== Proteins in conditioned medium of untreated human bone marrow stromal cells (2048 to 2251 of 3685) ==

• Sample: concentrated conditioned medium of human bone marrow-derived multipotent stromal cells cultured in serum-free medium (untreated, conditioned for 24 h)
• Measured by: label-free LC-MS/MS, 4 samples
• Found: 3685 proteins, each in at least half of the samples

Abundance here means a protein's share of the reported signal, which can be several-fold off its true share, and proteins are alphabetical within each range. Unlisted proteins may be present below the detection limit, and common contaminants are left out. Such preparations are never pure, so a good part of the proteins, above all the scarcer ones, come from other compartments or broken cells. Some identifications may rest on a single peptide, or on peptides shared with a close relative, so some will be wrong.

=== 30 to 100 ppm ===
• ABRAXAS2 BRISC complex subunit Abraxas 2 [usual location: cytoplasm and nucleus]
• ACYP2 Acylphosphatase-2
• ADAMTS4 A disintegrin and metalloproteinase with thrombospondin motifs 4 [usual location: secreted and extracellular space]
• AFAP1 Actin filament-associated protein 1 [usual location: cytoplasm and cytoskeleton]
• AHCYL1 S-adenosylhomocysteine hydrolase-like protein 1 [usual location: endoplasmic reticulum and cytoplasm]
• AMDHD2 N-acetylglucosamine-6-phosphate deacetylase
• APIP Methylthioribulose-1-phosphate dehydratase [usual location: cytoplasm]
• APOBEC3C DNA dC->dU-editing enzyme APOBEC-3C [usual location: nucleus and cytoplasm]
• ASCC1 Activating signal cointegrator 1 complex subunit 1 [usual location: nucleus]
• BCCIP BRCA2 and CDKN1A-interacting protein [usual location: nucleus and cytoplasm]
• C1QTNF1 Complement C1q tumor necrosis factor-related protein 1 [usual location: secreted]
• CASK Peripheral plasma membrane protein CASK [usual location: nucleus and cytoplasm]
• CASP8 Caspase-8 [usual location: cytoplasm and nucleus]
• CCDC6 Coiled-coil domain-containing protein 6 [usual location: cytoplasm and cytoskeleton]
• CNOT3 CCR4-NOT transcription complex subunit 3 [usual location: cytoplasm and nucleus]
• COLEC12 Collectin-12 [usual location: membrane]
• DCAF8 DDB1- and CUL4-associated factor 8 [usual location: nucleus and cytoplasm]
• DCUN1D1 DCN1-like protein 1 [usual location: nucleus and cytoplasm]
• DDX17 Probable ATP-dependent RNA helicase DDX17 [usual location: nucleus and nucleolus]
• DDX42 ATP-dependent RNA helicase DDX42 [usual location: cytoplasm and nucleus]
• DLAT Dihydrolipoyllysine-residue acetyltransferase component of pyruvate dehydrogenase complex, mitochondrial [usual location: mitochondrion]
• DNAAF10 Dynein axonemal assembly factor 10 [usual location: dynein axonemal particle]
• DNASE1L1 Deoxyribonuclease-1-like 1 [usual location: endoplasmic reticulum]
• EPS8 Epidermal growth factor receptor kinase substrate 8 [usual location: cytoplasm and cell cortex]
• FBXO22 F-box only protein 22 [usual location: cytoplasm and nucleus]
• FYN/SRC/YES1 Tyrosine-protein kinase Fyn [usual location: cytoplasm and nucleus]
• GCSH Glycine cleavage system H protein, mitochondrial [usual location: mitochondrion]
• GMPS GMP synthase [glutamine-hydrolyzing] [usual location: cytoplasm and cytosol]
• GNAQ Guanine nucleotide-binding protein G(q) subunit alpha [usual location: cell membrane and Golgi]
• GPX1 Glutathione peroxidase 1 [usual location: cytoplasm and mitochondrion]
• HDDC2 5'-deoxynucleotidase HDDC2
• HMGB2 High mobility group protein B2 [usual location: nucleus and chromosome]
• HS1BP3 HCLS1-binding protein 3
• HSD17B12 Very-long-chain 3-oxoacyl-CoA reductase [usual location: endoplasmic reticulum]
• HYPK Huntingtin-interacting protein K [usual location: nucleus and cytoplasm]
• INF2 Inverted formin-2 [usual location: cytoplasm and perinuclear region]
• INPP1 Inositol polyphosphate 1-phosphatase
• ITGA1 Integrin alpha-1 [usual location: membrane]
• ITGB3 Integrin beta-3 [usual location: cell membrane and cell projection]
• ITPA Inosine triphosphate pyrophosphatase [usual location: cytoplasm]
• KPNA1 Importin subunit alpha-5 [usual location: cytoplasm and nucleus]
• LAMTOR2 Ragulator complex protein LAMTOR2 [usual location: late endosome membrane and lysosome]
• LAYN Layilin [usual location: membrane]
• LCP1 Plastin-2 [usual location: cytoplasm and cytoskeleton]
• LSM2 U6 snRNA-associated Sm-like protein LSm2 [usual location: nucleus]
• LYZ Lysozyme C [usual location: secreted]
• LZTFL1 Leucine zipper transcription factor-like protein 1 [usual location: cytoplasm]
• MACROH2A1 Core histone macro-H2A.1 [usual location: nucleus and chromosome]
• MCCC2 Methylcrotonoyl-CoA carboxylase beta chain, mitochondrial [usual location: mitochondrion]
• MIEN1 Migration and invasion enhancer 1 [usual location: cytoplasm and cytosol]
• MOCS2 Molybdopterin synthase catalytic subunit [usual location: cytoplasm and cytosol]
• NAGA Alpha-N-acetylgalactosaminidase [usual location: lysosome]
• NDST1 Bifunctional heparan sulfate N-deacetylase/N-sulfotransferase 1 [usual location: Golgi]
• NHERF2 Na(+)/H(+) exchange regulatory cofactor NHE-RF2 [usual location: endomembrane system and nucleus]
• NME7 Nucleoside diphosphate kinase homolog 7 [usual location: cytoplasm and cytoskeleton]
• NPR3 Atrial natriuretic peptide receptor 3 [usual location: cell membrane]
• NUP37 Nucleoporin Nup37 [usual location: chromosome and centromere]
• P3H4 Endoplasmic reticulum protein SC65 [usual location: endoplasmic reticulum]
• PAAF1 Proteasomal ATPase-associated factor 1
• PALMD Palmdelphin [usual location: cytoplasm and cell projection]
• PCDHGA12 Protocadherin gamma-A12 [usual location: cell membrane]
• PCSK5 Proprotein convertase subtilisin/kexin type 5 [usual location: secreted and endomembrane system]
• PEX19 Peroxisomal biogenesis factor 19 [usual location: cytoplasm and peroxisome]
• POLR1C DNA-directed RNA polymerases I and III subunit RPAC1 [usual location: nucleus and nucleolus]
• POLR2M DNA-directed RNA polymerase II subunit GRINL1A, isoforms 4/5
• PPIF Peptidyl-prolyl cis-trans isomerase F, mitochondrial [usual location: mitochondrion]
• PRKDC DNA-dependent protein kinase catalytic subunit [usual location: nucleus and nucleolus]
• PSMB10 Proteasome subunit beta type-10 [usual location: cytoplasm and nucleus]
• PUDP Pseudouridine-5'-phosphatase
• PURB Transcriptional regulator protein Pur-beta [usual location: nucleus]
• PYM1 Partner of Y14 and mago [usual location: cytoplasm and nucleus]
• RAB22A Ras-related protein Rab-22A [usual location: endosome membrane and cell membrane]
• RAD23A UV excision repair protein RAD23 homolog A [usual location: nucleus]
• RMDN3 Regulator of microtubule dynamics protein 3 [usual location: mitochondrion and cytoplasm]
• SCFD1 Sec1 family domain-containing protein 1 [usual location: cytoplasm and endoplasmic reticulum]
• SELENOP Selenoprotein P [usual location: secreted]
• SETD3 Actin-histidine N-methyltransferase [usual location: cytoplasm and nucleus]
• SKIC3 Superkiller complex protein 3 [usual location: cytoplasm and nucleus]
• SLC20A2 Sodium-dependent phosphate transporter 2 [usual location: cell membrane and apical cell membrane]
• SLC30A1 Proton-coupled zinc antiporter SLC30A1 [usual location: cell membrane and basolateral cell membrane]
• SLC44A2 Choline transporter-like protein 2 [usual location: cell membrane and mitochondrion]
• SNTB2 Beta-2-syntrophin [usual location: membrane and cytoplasmic vesicle]
• SNX5 Sorting nexin-5 [usual location: endosome and early endosome]
• SORBS2 Sorbin and SH3 domain-containing protein 2 [usual location: cytoplasm and perinuclear region]
• SPECC1L Cytospin-A [usual location: cytoplasm and cytoskeleton]
• SRSF4 Serine/arginine-rich splicing factor 4 [usual location: nucleus]
• TBL1Y/TBL1XR1/TBL1X F-box-like/WD repeat-containing protein TBL1Y [usual location: nucleus]
• TGFB3 Transforming growth factor beta-3 proprotein [usual location: secreted and extracellular space]
• TMEM30B/TMEM30A Cell cycle control protein 50B [usual location: cell membrane]
• TOM1L2 TOM1-like protein 2
• TRIP10 Cdc42-interacting protein 4 [usual location: cytoplasm and cytoskeleton]
• UBA6 Ubiquitin-like modifier-activating enzyme 6
• UBE2G1 Ubiquitin-conjugating enzyme E2 G1
• UBE2Z Ubiquitin-conjugating enzyme E2 Z [usual location: cytoplasm and nucleus]
• UBE3A Ubiquitin-protein ligase E3A [usual location: cytoplasm and nucleus]
• USP10 Ubiquitin carboxyl-terminal hydrolase 10 [usual location: cytoplasm and nucleus]
• VAMP7 Vesicle-associated membrane protein 7 [usual location: cytoplasmic vesicle and secretory vesicle membrane]
• VTI1A Vesicle transport through interaction with t-SNAREs homolog 1A [usual location: cytoplasmic vesicle and Golgi]
• WASHC5 WASH complex subunit 5 [usual location: cytoplasm and cytosol]
• WDR26 WD repeat-containing protein 26 [usual location: cytoplasm and nucleus]
• WDR5 WD repeat-containing protein 5 [usual location: nucleus]
• XXYLT1 Xyloside xylosyltransferase 1 [usual location: endoplasmic reticulum]
• ZNF565 Zinc finger protein 565 [usual location: nucleus]

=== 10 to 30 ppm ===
• ABHD10 Palmitoyl-protein thioesterase ABHD10, mitochondrial [usual location: mitochondrion]
• ACAT1 Acetyl-CoA acetyltransferase, mitochondrial [usual location: mitochondrion]
• ALDH18A1 Delta-1-pyrroline-5-carboxylate synthase [usual location: mitochondrion]
• ARIH2 E3 ubiquitin-protein ligase ARIH2 [usual location: nucleus and cytoplasm]
• ASMTL Probable bifunctional dTTP/UTP pyrophosphatase/methyltransferase protein
• ATP6V1C1 V-type proton ATPase subunit C 1 [usual location: cytoplasmic vesicle and secretory vesicle]
• ATXN2L Ataxin-2-like protein [usual location: membrane and cytoplasm]
• B4GALT7 Beta-1,4-galactosyltransferase 7 [usual location: Golgi]
• BCL2L13 Bcl-2-like protein 13 [usual location: mitochondrion and nucleus]
• BDNF Neurotrophic factor BDNF precursor form [usual location: secreted]
• BMP2 Bone morphogenetic protein 2 [usual location: secreted]
• BMP2K/AAK1 BMP-2-inducible protein kinase [usual location: nucleus]
• BROX BRO1 domain-containing protein BROX [usual location: nucleus]
• C11orf54 Ester hydrolase C11orf54 [usual location: nucleus and cytoplasm]
• C1QTNF5 Complement C1q tumor necrosis factor-related protein 5 [usual location: secreted]
• CALB2 Calretinin [usual location: synapse and cell projection]
• CD82 CD82 antigen [usual location: cell membrane and cytoplasmic vesicle]
• CDK6 Cyclin-dependent kinase 6 [usual location: cytoplasm and nucleus]
• CETN2 Centrin-2 [usual location: cytoplasm and cytoskeleton]
• CLINT1 Clathrin interactor 1 [usual location: cytoplasm and perinuclear region]
• CLIP1 CAP-Gly domain-containing linker protein 1 [usual location: cytoplasm and cytoskeleton]
• CNOT1 CCR4-NOT transcription complex subunit 1 [usual location: cytoplasm and p-body]
• CNRIP1 CB1 cannabinoid receptor-interacting protein 1
• CPD Carboxypeptidase D [usual location: cell membrane]
• CRLF1 Cytokine receptor-like factor 1 [usual location: secreted]
• CSNK2A1/CSNK2A3 Casein kinase II subunit alpha [usual location: nucleus]
• DCTPP1 dCTP pyrophosphatase 1 [usual location: mitochondrion and nucleus]
• DYNC1LI1 Cytoplasmic dynein 1 light intermediate chain 1 [usual location: cytoplasm and chromosome]
• ECHDC1 Ethylmalonyl-CoA decarboxylase [usual location: cytoplasm and cytosol]
• EHBP1L1 EH domain-binding protein 1-like protein 1 [usual location: endosome]
• EML1 Echinoderm microtubule-associated protein-like 1 [usual location: cytoplasm and perinuclear region]
• EPN2 Epsin-2 [usual location: cytoplasm and cytoplasmic vesicle]
• ETFA Electron transfer flavoprotein subunit alpha, mitochondrial [usual location: mitochondrion]
• ETFB Electron transfer flavoprotein subunit beta [usual location: mitochondrion]
• ETHE1 Persulfide dioxygenase ETHE1, mitochondrial [usual location: cytoplasm and nucleus]
• GALE UDP-glucose 4-epimerase
• GCLM Glutamate--cysteine ligase regulatory subunit
• GDF5 Growth/differentiation factor 5 [usual location: secreted and cell membrane]
• GLRX5 Glutaredoxin-related protein 5, mitochondrial [usual location: mitochondrion]
• GORASP2 Golgi reassembly-stacking protein 2 [usual location: Golgi and endoplasmic reticulum]
• HABP2 Factor VII-activating protease [usual location: secreted]
• HAPLN3 Hyaluronan and proteoglycan link protein 3 [usual location: secreted and extracellular space]
• HERC4 Probable E3 ubiquitin-protein ligase HERC4 [usual location: cytoplasm and cytosol]
• HLA-E HLA class I histocompatibility antigen, alpha chain E [usual location: cell membrane and Golgi]
• HMGCS1 Hydroxymethylglutaryl-CoA synthase, cytoplasmic [usual location: cytoplasm]
• HMOX2 Heme oxygenase 2 [usual location: microsome membrane and endoplasmic reticulum]
• HNRNPA0 Heterogeneous nuclear ribonucleoprotein A0 [usual location: nucleus]
• HNRNPM Heterogeneous nuclear ribonucleoprotein M [usual location: nucleus and nucleolus]
• HTRA3/HTRA2 Serine protease HTRA3 [usual location: secreted]
• KYNU Kynureninase [usual location: cytoplasm and cytosol]
• L3HYPDH Trans-3-hydroxy-L-proline dehydratase
• LIMS1 LIM and senescent cell antigen-like-containing domain protein 1 [usual location: cell junction and focal adhesion]
• LPAR1 Lysophosphatidic acid receptor 1 [usual location: cell surface and cell membrane]
• LSM6 U6 snRNA-associated Sm-like protein LSm6 [usual location: cytoplasm and nucleus]
• LYPLA2 Acyl-protein thioesterase 2 [usual location: cytoplasm]
• MEGF8 Multiple epidermal growth factor-like domains protein 8 [usual location: membrane]
• METAP1 Methionine aminopeptidase 1 [usual location: cytoplasm]
• MLEC Malectin [usual location: endoplasmic reticulum]
• MOGS Mannosyl-oligosaccharide glucosidase [usual location: endoplasmic reticulum]
• MOV10 Helicase MOV-10 [usual location: cytoplasm and p-body]
• MPRIP Myosin phosphatase Rho-interacting protein [usual location: cytoplasm and cytoskeleton]
• MTDH Protein LYRIC [usual location: endoplasmic reticulum and nucleus]
• MVD Diphosphomevalonate decarboxylase [usual location: cytoplasm]
• MYH10 Myosin-10 [usual location: cell projection and lamellipodium]
• MYO5B Unconventional myosin-Vb [usual location: cytoplasm]
• NAA11/NAA10 N-alpha-acetyltransferase 11 [usual location: cytoplasm and nucleus]
• NDRG3 Protein NDRG3
• NTAN1 Protein N-terminal asparagine amidohydrolase [usual location: cytoplasm]
• OCIAD1 OCIA domain-containing protein 1 [usual location: endosome]
• OMD Osteomodulin [usual location: secreted and extracellular space]
• P3H2 Prolyl 3-hydroxylase 2 [usual location: endoplasmic reticulum and sarcoplasmic reticulum]
• PCYT1B/PCYT1A Choline-phosphate cytidylyltransferase B [usual location: cytoplasm and endoplasmic reticulum]
• PFKM ATP-dependent 6-phosphofructokinase, muscle type [usual location: cytoplasm]
• PLP2 Proteolipid protein 2 [usual location: membrane]
• PMM2 Phosphomannomutase 2 [usual location: cytoplasm]
• PPIH Peptidyl-prolyl cis-trans isomerase H [usual location: nucleus and cytoplasm]
• PTK2 Focal adhesion kinase 1 [usual location: cell junction and focal adhesion]
• Q6ZSR9 Uncharacterized protein FLJ45252
• QNG1 Queuosine 5'-phosphate N-glycosylase/hydrolase
• RBM12 RNA-binding protein 12 [usual location: nucleus]
• RPRD1B Regulation of nuclear pre-mRNA domain-containing protein 1B [usual location: nucleus]
• RPS27 Small ribosomal subunit protein eS27 [usual location: cytoplasm and nucleus]
• RRAGA/RRAGB Ras-related GTP-binding protein A [usual location: cytoplasm and nucleus]
• SCAMP3 Secretory carrier-associated membrane protein 3 [usual location: membrane]
• SEC23B Protein transport protein Sec23B [usual location: cytoplasmic vesicle and copii-coated vesicle membrane]
• SHBG Sex hormone-binding globulin [usual location: secreted]
• STOM Stomatin [usual location: cell membrane and cytoplasm]
• SWAP70 Switch-associated protein 70 [usual location: cytoplasm and cell membrane]
• SYNC Syncoilin [usual location: cytoplasm and perinuclear region]
• TBC1D22A TBC1 domain family member 22A
• TMF1 TATA element modulatory factor [usual location: cytoplasm and nucleus]
• TNFRSF10B Tumor necrosis factor receptor superfamily member 10B [usual location: membrane]
• U2AF1 Splicing factor U2AF 35 kDa subunit [usual location: nucleus]
• UBE2L6 Ubiquitin/ISG15-conjugating enzyme E2 L6
• UNC45A Protein unc-45 homolog A [usual location: cytoplasm and perinuclear region]
• USP39 Ubiquitin carboxyl-terminal hydrolase 39 [usual location: nucleus]
• USP47 Ubiquitin carboxyl-terminal hydrolase 47 [usual location: cytoplasm]
• VPS13C Intermembrane lipid transfer protein VPS13C [usual location: mitochondrion and lipid droplet]
• VPS4B Vacuolar protein sorting-associated protein 4B [usual location: late endosome membrane]
• XRN2 5'-3' exoribonuclease 2 [usual location: nucleus and nucleolus]
• ZNF428 Zinc finger protein 428